Title: NSP1 FG-nucleoporin in Candida albicans [A0A1D8PGV7]

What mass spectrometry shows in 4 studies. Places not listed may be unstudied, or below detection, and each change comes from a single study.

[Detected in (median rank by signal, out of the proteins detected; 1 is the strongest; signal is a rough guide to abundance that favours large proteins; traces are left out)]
* cultured cells [#510 of 3600 (3 studies, 270 to 660)]
* bone marrow-derived macrophages (Mus musculus with Candida albicans) [#2400 of 9300 (1 study)]

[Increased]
* Lee medium vs YNB minimal medium, in Candida albicans SC5314 cells: 2.3× (n=4)